== Rat breast tumor spheroids with versus without microvascular fragments: protein changes [1-371 of 1113] ==

Rat primary breast tumor cells were grown as spheroids either alone or together with microvascular fragments isolated from abdominal fat, forming vascularized angiotumoroids, for five days in low-attachment culture. The comparison shows what adding the vascular fragments does to the spheroid proteome, both by bringing in proteins of the fragments themselves and by any response of the tumor cells.

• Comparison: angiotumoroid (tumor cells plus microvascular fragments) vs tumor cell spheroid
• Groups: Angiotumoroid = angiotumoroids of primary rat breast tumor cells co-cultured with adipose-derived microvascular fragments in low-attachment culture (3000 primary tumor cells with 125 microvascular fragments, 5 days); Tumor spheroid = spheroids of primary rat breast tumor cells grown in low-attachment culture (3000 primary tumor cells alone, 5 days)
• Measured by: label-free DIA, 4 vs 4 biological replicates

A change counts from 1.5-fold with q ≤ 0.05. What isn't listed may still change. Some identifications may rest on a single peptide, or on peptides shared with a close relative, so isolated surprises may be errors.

Of 4431 proteins tested, 577 were higher and 536 lower in “Angiotumoroid” than in “Tumor spheroid”.

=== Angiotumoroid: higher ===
• Ptgs2 [23×, 4/4 agree, q=0.01]
• Cxcl2 [19×, 4/4 agree, q=3e-05]
• Mt2 [14×, 4/4 agree, q=0.003]
• Lcn2 [13×, 4/4 agree, q=0.005]
• Ptges [12×, 4/4 agree, q=8e-05]
• Mmp13 [12×, 4/4 agree, q=0.0005]
• Plscr1 [11×, 4/4 agree, q=0.006]
• Itga2 [10×, 4/4 agree, q=0.001]
• Csf3 [9.9×, 4/4 agree, q=0.001]
• Sod2 [8.4×, 4/4 agree, q=0.0007]
• Nos2 [8.3×, 4/4 agree, q=0.005]
• Cyp4b1 [8.3×, 4/4 agree, q=0.05]
• Gpx1 [7.9×, 4/4 agree, q=0.0003]
• Akr1b1 [7.9×, 4/4 agree, q=0.003]
• Mgst1 [7.7×, 4/4 agree, q=0.0002]
• Slc4a7 [7.3×, 4/4 agree, q=0.0002]
• Cdh13 [7.2×, 4/4 agree, q=0.006]
• Gsta3 [6.5×, 4/4 agree, q=0.0003]
• Slc3a2 [6.2×, 4/4 agree, q=3e-05]
• Gstm1 [6.2×, 4/4 agree, q=0.0002]
• Tgm2 [6×, 4/4 agree, q=0.0002]
• Pvr [6×, 4/4 agree, q=0.0008]
• AC094647.1 [5.9×, 4/4 agree, q=0.0001]
• Mt1 [5.7×, 4/4 agree, q=0.0004]
• Akr1b10 [5.7×, 4/4 agree, q=7e-05]
• Enpep [5.6×, 4/4 agree, q=0.0003]
• Ccl2 [5.5×, 4/4 agree, q=0.008]
• Slc2a3 [5.4×, 4/4 agree, q=8e-05]
• Ggt1 [5.4×, 4/4 agree, q=0.006]
• Plpp3 [5.2×, 4/4 agree, q=0.002]
• Bsg [5.2×, 4/4 agree, q=3e-05]
• Nherf1 [4.7×, 4/4 agree, q=4e-05]
• Cxcl1 [4.6×, 4/4 agree, q=0.005]
• Slc16a1 [4.6×, 4/4 agree, q=0.0002]
• Vdac3 [4.6×, 4/4 agree, q=0.0004]
• Acsl4 [4.5×, 4/4 agree, q=0.001]
• H2ax [4.5×, 4/4 agree, q=0.02]
• Slc11a2 [4.3×, 4/4 agree, q=0.0004]
• Isyna1 [4.1×, 4/4 agree, q=0.0004]
• Slc2a1 [4×, 4/4 agree, q=0.0001]
• Pla2g4a [4×, 4/4 agree, q=0.04]
• Slc23a2 [4×, 4/4 agree, q=0.01]
• Slc1a5 [4×, 4/4 agree, q=0.0001]
• Csf1 [3.9×, 4/4 agree, q=0.0006]
• Slc48a1 [3.8×, 4/4 agree, q=0.006]
• Ppif [3.7×, 4/4 agree, q=0.0004]
• Agpat4 [3.7×, 4/4 agree, q=0.03]
• Rnf149 [3.6×, 4/4 agree, q=0.002]
• Rap2b [3.6×, 4/4 agree, q=0.0004]
• Lmbrd1 [3.6×, 4/4 agree, q=0.001]
• Macroh2a1 [3.5×, 4/4 agree, q=0.006]
• Ca2 [3.5×, 4/4 agree, q=0.02]
• Atp6v0a1 [3.5×, 4/4 agree, q=0.0003]
• Arg1 [3.5×, 4/4 agree, q=0.04]
• Rbpj [3.3×, 4/4 agree, q=0.0002]
• Ccn3 [3.3×, 4/4 agree, q=0.006]
• Ninj1 [3.3×, 4/4 agree, q=0.003]
• Tomm7 [3.3×, 4/4 agree, q=0.005]
• H1-0 [3.3×, 4/4 agree, q=0.01]
• Akr1e2 [3.3×, 4/4 agree, q=0.0006]
• LOC100910554 [3.2×, 4/4 agree, q=0.001]
• Rbpms [3.2×, 4/4 agree, q=0.004]
• Gfpt2 [3.2×, 4/4 agree, q=0.0003]
• Pcp4 [3.1×, 4/4 agree, q=0.005]
• Adprm [3.1×, 4/4 agree, q=0.005]
• Tomm40 [3×, 4/4 agree, q=0.002]
• Nlrx1 [3×, 4/4 agree, q=0.002]
• Thbd [3×, 4/4 agree, q=0.003]
• Igfbp5 [3×, 4/4 agree, q=0.02]
• Tpp2 [3×, 4/4 agree, q=4e-05]
• Tomm5 [3×, 4/4 agree, q=0.03]
• H3-3b [2.9×, 4/4 agree, q=0.003]
• H4c2 [2.9×, 4/4 agree, q=0.002]
• Opa3 [2.9×, 4/4 agree, q=0.005]
• Gpat3 [2.9×, 4/4 agree, q=0.007]
• Tpcn1 [2.9×, 4/4 agree, q=0.004]
• Nampt [2.9×, 4/4 agree, q=0.0001]
• Fam219a [2.9×, 4/4 agree, q=0.008]
• Ak4 [2.9×, 4/4 agree, q=0.0001]
• Gfer [2.9×, 4/4 agree, q=0.002]
• Gfod1 [2.8×, 4/4 agree, q=0.03]
• Ghitm [2.8×, 4/4 agree, q=0.008]
• Echdc3 [2.8×, 2/2 agree, q=0.04]
• Sts [2.8×, 4/4 agree, q=0.004]
• Gnpnat1 [2.8×, 4/4 agree, q=0.009]
• ENSRNOG00000064540 [2.8×, 4/4 agree, q=0.006]
• Lonp1 [2.7×, 4/4 agree, q=8e-05]
• Derl1 [2.7×, 4/4 agree, q=0.0005]
• Phlda1 [2.7×, 4/4 agree, q=0.04]
• Surf1 [2.7×, 4/4 agree, q=0.03]
• Gbe1 [2.7×, 4/4 agree, q=0.0001]
• Oat [2.7×, 4/4 agree, q=0.0009]
• Sfxn1 [2.7×, 4/4 agree, q=0.002]
• Cd40 [2.7×, 4/4 agree, q=0.007]
• Bckdk [2.6×, 4/4 agree, q=0.001]
• Gng12 [2.6×, 4/4 agree, q=0.0005]
• Lpcat3 [2.6×, 4/4 agree, q=0.003]
• Nqo1 [2.6×, 4/4 agree, q=0.001]
• Slc33a1 [2.6×, 4/4 agree, q=0.005]
• Smpd1 [2.6×, 4/4 agree, q=0.006]
• Cr1l [2.6×, 4/4 agree, q=0.0008]
• Ccar2 [2.6×, 4/4 agree, q=0.005]
• Abcc1 [2.6×, 4/4 agree, q=0.001]
• Pura [2.6×, 4/4 agree, q=0.0002]
• Fundc2 [2.6×, 4/4 agree, q=0.002]
• Jam3 [2.5×, 4/4 agree, q=0.0007]
• Tomm22 [2.5×, 4/4 agree, q=0.002]
• Bsdc1 [2.5×, 4/4 agree, q=0.004]
• Cpt1a [2.5×, 4/4 agree, q=0.02]
• Selenot [2.5×, 4/4 agree, q=0.002]
• Pnpla2 [2.5×, 4/4 agree, q=0.003]
• Nucb2 [2.5×, 4/4 agree, q=0.0001]
• Vwa8 [2.5×, 4/4 agree, q=0.001]
• Fosl2 [2.5×, 4/4 agree, q=0.006]
• Upp1 [2.5×, 4/4 agree, q=0.01]
• Stard3 [2.5×, 4/4 agree, q=0.005]
• Hgf [2.4×, 4/4 agree, q=0.02]
• Gstk1 [2.4×, 4/4 agree, q=0.0003]
• Slc25a13 [2.4×, 4/4 agree, q=0.0006]
• Atp6v0d1 [2.4×, 4/4 agree, q=0.0005]
• Tmem11 [2.4×, 4/4 agree, q=0.009]
• Dnajc19 [2.4×, 4/4 agree, q=0.01]
• Sdf2l1 [2.4×, 4/4 agree, q=0.003]
• Bst1 [2.4×, 4/4 agree, q=0.002]
• Stoml2 [2.3×, 4/4 agree, q=0.0006]
• Phb2 [2.3×, 4/4 agree, q=0.0008]
• Rap2c [2.3×, 4/4 agree, q=0.0002]
• Dhodh [2.3×, 4/4 agree, q=0.0002]
• Tp53i11 [2.3×, 4/4 agree, q=0.02]

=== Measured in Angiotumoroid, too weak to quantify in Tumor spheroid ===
• Serpinb2 [4/4 replicates]
• Serpinb3a [4/4 replicates]
• Cma1 [4/4 replicates]
• Adipoq [4/4 replicates]
• LOC102552940 [4/4 replicates]
• Cpa3 [4/4 replicates]
• Ass1 [4/4 replicates]
• Stfa2l1 [4/4 replicates]
• Ces1d [4/4 replicates]
• Ca3 [4/4 replicates]
• Tspan8 [4/4 replicates]
• Rbp1 [4/4 replicates]
• Itga1 [4/4 replicates]
• P11517, Hemoglobin subunit beta-2 [4/4 replicates]
• Hk3 [4/4 replicates]
• Arhgdib [4/4 replicates]
• Entpd1 [4/4 replicates]
• Dpp4 [4/4 replicates]
• Cxcl5 [4/4 replicates]
• Myl10 [4/4 replicates]
• Ttc34 [4/4 replicates]
• Mgp [4/4 replicates]
• Rbp2 [4/4 replicates]
• Ca4 [4/4 replicates]
• Scarb1 [4/4 replicates]
• Slc7a11 [4/4 replicates]
• Mcpt1 [4/4 replicates]
• Alcam [4/4 replicates]
• Mmp11 [4/4 replicates]
• RT1-Bb [4/4 replicates]
• Slc11a1 [4/4 replicates]
• Podxl [4/4 replicates]
• Slc4a1 [4/4 replicates]
• Nat8l [4/4 replicates]
• Slc7a2 [4/4 replicates]
• S100b [4/4 replicates]
• RT1-Db1 [4/4 replicates]
• Cpxm1 [4/4 replicates]
• Inmt [4/4 replicates]
• Ier3 [4/4 replicates]
• Ntn1 [4/4 replicates]
• Itga7 [4/4 replicates]
• Nt5e [4/4 replicates]
• Cyp7b1 [4/4 replicates]
• Gpd1 [4/4 replicates]
• Ptpn6 [4/4 replicates]
• Mmp12 [4/4 replicates]
• Tgfb1 [4/4 replicates]
• Cd34 [4/4 replicates]
• Junb [4/4 replicates]
• Mocs1 [4/4 replicates]
• Cd200 [4/4 replicates]
• Pecam1 [4/4 replicates]
• Cd38 [4/4 replicates]
• Itga6 [4/4 replicates]
• Igg-2a [4/4 replicates]
• Vegfa [4/4 replicates]
• Icam2 [4/4 replicates]
• Ccl7 [4/4 replicates]
• Cavin2 [4/4 replicates]
• Cd163 [4/4 replicates]
• Slc44a1 [4/4 replicates]
• Cxcl13 [4/4 replicates]
• Celf2 [4/4 replicates]
• Ceacam1 [4/4 replicates]
• Ptgis [4/4 replicates]
• Ly6c [4/4 replicates]
• Lif [4/4 replicates]
• Pvalb [4/4 replicates]
• Prg4 [4/4 replicates]
• F11r [4/4 replicates]
• Flrt2 [4/4 replicates]
• Sulf1 [4/4 replicates]
• Mgll [4/4 replicates]
• Creg1 [4/4 replicates]
• Alas1 [4/4 replicates]
• Tlr2 [4/4 replicates]
• Cd300lg [4/4 replicates]
• Spry4 [4/4 replicates]
• Dpep1 [4/4 replicates]
• Ccl20 [4/4 replicates]
• Esam [4/4 replicates]
• Tspan9 [4/4 replicates]
• Penk [4/4 replicates]
• RGD1563818 [4/4 replicates]
• Plbd1 [4/4 replicates]
• Lrrc8d [4/4 replicates]
• Pf4 [4/4 replicates]
• Siae [4/4 replicates]

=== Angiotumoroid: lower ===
• Sdhb [12×, 3/3 agree, q=2e-05]
• Etfdh [8×, 3/3 agree, q=7e-05]
• Ppic [8×, 4/4 agree, q=1e-05]
• Stmn1 [6.8×, 4/4 agree, q=0.003]
• Mcm6 [6.7×, 2/2 agree, q=0.0003]
• Crabp1 [6.6×, 4/4 agree, q=0.001]
• Sdha [6.6×, 4/4 agree, q=7e-06]
• AABR07060872.1 [6.6×, 2/2 agree, q=0.002]
• Ankh [6.4×, 2/2 agree, q=0.002]
• Afap1 [6.2×, 2/2 agree, q=0.006]
• Vcan [5.7×, 4/4 agree, q=8e-05]
• Efemp2 [5.7×, 3/3 agree, q=0.003]
• Ifi47 [5.6×, 4/4 agree, q=0.001]
• Hat1 [5.6×, 4/4 agree, q=0.0003]
• Mcm4 [5.4×, 2/2 agree, q=0.0007]
• Ndufa9 [5.3×, 4/4 agree, q=4e-05]
• Septin6 [5.2×, 4/4 agree, q=0.002]
• Mt-co2 [5.2×, 4/4 agree, q=7e-05]
• LOC500959 [5.1×, 2/2 agree, q=0.002]
• Thbs2 [5.1×, 4/4 agree, q=0.0002]
• Snx24 [5×, 2/2 agree, q=0.01]
• Cox5b [5×, 4/4 agree, q=0.0001]
• Pdcl [4.9×, 2/2 agree, q=0.04]
• Smyd3 [4.8×, 2/2 agree, q=0.003]
• Sdf4 [4.7×, 2/2 agree, q=0.006]
• Sncg [4.7×, 4/4 agree, q=4e-05]
• Hspb1 [4.7×, 4/4 agree, q=2e-05]
• Ndufa13 [4.6×, 4/4 agree, q=0.0001]
• Igf2 [4.5×, 4/4 agree, q=0.008]
• Fkbp7 [4.5×, 4/4 agree, q=0.0002]
• Angptl2 [4.4×, 2/2 agree, q=0.01]
• Fuca2 [4.4×, 4/4 agree, q=0.0002]
• Ndufa10 [4.4×, 3/3 agree, q=0.0002]
• Cox6c2 [4.3×, 4/4 agree, q=0.0002]
• Ndufs5 [4.3×, 4/4 agree, q=0.0002]
• C1qtnf3 [4.3×, 3/3 agree, q=0.02]
• Poglut3 [4.2×, 4/4 agree, q=0.0009]
• Stat1 [4.1×, 4/4 agree, q=0.001]
• Tgfbi [4.1×, 4/4 agree, q=0.003]
• Ndufa4 [4×, 4/4 agree, q=0.0009]
• Ids [4×, 2/2 agree, q=0.001]
• Pdlim5 [4×, 4/4 agree, q=0.0003]
• Itga8 [3.9×, 4/4 agree, q=0.002]
• Gja1 [3.9×, 4/4 agree, q=0.007]
• Mcm3 [3.9×, 3/3 agree, q=0.02]
• Sdc1 [3.8×, 2/2 agree, q=0.0009]
• Rfc4 [3.8×, 2/2 agree, q=0.01]
• Aarsd1 [3.8×, 2/2 agree, q=0.004]
• Cox7a2 [3.8×, 4/4 agree, q=0.0002]
• Nfatc4 [3.8×, 2/2 agree, q=0.003]
• Procr [3.8×, 2/2 agree, q=0.02]
• Prrx1 [3.7×, 4/4 agree, q=0.0001]
• Pcolce [3.7×, 4/4 agree, q=0.004]
• Mcm5 [3.7×, 4/4 agree, q=0.002]
• Serpinb1a [3.6×, 4/4 agree, q=4e-05]
• Ndufs3 [3.6×, 4/4 agree, q=4e-05]
• Mrc2 [3.6×, 4/4 agree, q=0.0002]
• Arhgap22 [3.6×, 4/4 agree, q=0.0006]
• Impa2 [3.5×, 3/3 agree, q=0.0002]
• Rgs10 [3.5×, 2/2 agree, q=0.03]
• Phyhipl [3.5×, 2/2 agree, q=0.03]
• Olfml3 [3.5×, 2/2 agree, q=0.03]
• Grem1 [3.5×, 4/4 agree, q=0.0009]
• Bgn [3.4×, 4/4 agree, q=0.004]
• Telo2 [3.4×, 3/3 agree, q=0.02]
• Ckb [3.4×, 4/4 agree, q=0.001]
• Ogn [3.4×, 4/4 agree, q=0.009]
• Rpa3 [3.3×, 3/3 agree, q=0.003]
• Lxn [3.3×, 4/4 agree, q=0.006]
• Plod2 [3.3×, 4/4 agree, q=0.004]
• Rasa3 [3.3×, 3/3 agree, q=0.0008]
• Cyp4f6 [3.3×, 4/4 agree, q=0.01]
• Ndufa8 [3.3×, 4/4 agree, q=0.0001]
• Fabp3 [3.2×, 4/4 agree, q=0.0004]
• Myo1d [3.2×, 4/4 agree, q=0.0001]
• Uhrf2 [3.2×, 3/3 agree, q=0.002]
• Epdr1 [3.2×, 4/4 agree, q=0.003]
• Frrs1 [3.2×, 4/4 agree, q=0.002]
• Pcna [3.2×, 4/4 agree, q=0.0008]
• Lgals3 [3.2×, 4/4 agree, q=4e-05]
• Rgn [3.2×, 2/2 agree, q=0.01]
• Nenf [3.2×, 4/4 agree, q=0.0001]
• Myo1e [3.1×, 4/4 agree, q=0.001]
• Parp10 [3.1×, 3/3 agree, q=0.007]
• Pdgfrb [3.1×, 4/4 agree, q=0.002]
• Mt-nd3 [3.1×, 2/2 agree, q=0.004]
• AABR07004876.1 [3.1×, 4/4 agree, q=0.004]
• Naprt [3.1×, 2/2 agree, q=0.03]
• Specc1 [3×, 4/4 agree, q=0.005]
• Rap1gds1 [3×, 4/4 agree, q=0.0007]
• Stat2 [3×, 4/4 agree, q=0.008]
• Tagln2 [3×, 4/4 agree, q=0.002]
• Tor3a [3×, 2/2 agree, q=0.01]
• Pkig [3×, 2/2 agree, q=0.008]
• Ndufs7 [3×, 4/4 agree, q=0.01]
• Sparc [2.9×, 4/4 agree, q=0.002]
• Antxr1 [2.9×, 4/4 agree, q=0.0006]
• Dnmt1 [2.9×, 2/2 agree, q=0.02]
• Nxn [2.9×, 4/4 agree, q=0.02]
• Parp14 [2.9×, 4/4 agree, q=0.01]
• Col15a1 [2.9×, 3/3 agree, q=0.02]
• Tubgcp2 [2.9×, 2/2 agree, q=0.002]
• Hmgcs1 [2.9×, 4/4 agree, q=0.001]
• Cp [2.9×, 4/4 agree, q=0.0002]
• Adi1 [2.9×, 4/4 agree, q=0.003]
• ifitm3 [2.9×, 4/4 agree, q=0.009]
• B3glct [2.9×, 2/2 agree, q=0.005]
• Ttc7a [2.9×, 3/3 agree, q=0.03]
• Bdh2 [2.9×, 4/4 agree, q=0.0002]
• Cnn2 [2.9×, 4/4 agree, q=0.001]
• Rab11fip5 [2.8×, 4/4 agree, q=0.001]
• Elp2 [2.8×, 4/4 agree, q=0.003]
• Abr [2.8×, 4/4 agree, q=0.001]
• Ndufs2 [2.8×, 4/4 agree, q=0.0001]
• Amy1 [2.8×, 4/4 agree, q=0.005]
• Elp1 [2.8×, 4/4 agree, q=0.004]
• Sdhd [2.8×, 2/2 agree, q=0.008]
• Csrp1 [2.8×, 4/4 agree, q=0.0002]
• Vasn [2.8×, 4/4 agree, q=0.003]
• Atxn10 [2.8×, 4/4 agree, q=0.0006]
• Igfbp2 [2.8×, 4/4 agree, q=0.04]
• Adh7 [2.8×, 3/3 agree, q=0.03]
• Cst3 [2.8×, 4/4 agree, q=0.0002]
• Grk5 [2.8×, 2/2 agree, q=0.03]
• Masp1 [2.7×, 3/3 agree, q=0.006]
• Apbb1ip [2.7×, 4/4 agree, q=0.002]
• Dnajc9 [2.7×, 3/3 agree, q=0.003]
• Ifgga2l1 [2.7×, 4/4 agree, q=0.02]
• Mgat1 [2.7×, 3/3 agree, q=0.003]

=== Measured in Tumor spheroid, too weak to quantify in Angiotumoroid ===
• Cspg4 [4/4 replicates]
• Ndufb7 [4/4 replicates]
• Sod3 [4/4 replicates]
• Ppat [4/4 replicates]
• Ncald [4/4 replicates]
• Lrrc58 [4/4 replicates]
• Fech [4/4 replicates]
• Ndufs4 [4/4 replicates]
• Tgfb1i1 [4/4 replicates]
• Gpr162 [4/4 replicates]
• Cab39l [4/4 replicates]
• Ndufs8 [4/4 replicates]
• Hspb6 [4/4 replicates]
• Chid1 [4/4 replicates]
• Mt-nd5 [4/4 replicates]
• Ppl [4/4 replicates]
• Ndufs6l1 [4/4 replicates]
• Lox [4/4 replicates]
• Rin2 [4/4 replicates]
• Il33 [4/4 replicates]
• LOC103690609 [4/4 replicates]
• Tbc1d2b [4/4 replicates]
• Msh2 [4/4 replicates]
• Rtkn [4/4 replicates]

Proteins higher in angiotumoroids form an inflammatory program: COX-2 and prostaglandin E synthase (the route to prostaglandin E2), inducible nitric oxide synthase, lipocalin-2, the chemokines CXCL2 and CCL2, G-CSF and collagenase-3, along with glutathione-related detoxifying enzymes. Much of the difference reflects material carried in by the fragments; adiponectin from fat cells and the mast cell proteases chymase and carboxypeptidase A3 are detected only in angiotumoroids. On the lower side are succinate dehydrogenase subunits, several respiratory chain proteins and the replication licensing factors MCM4 and MCM6.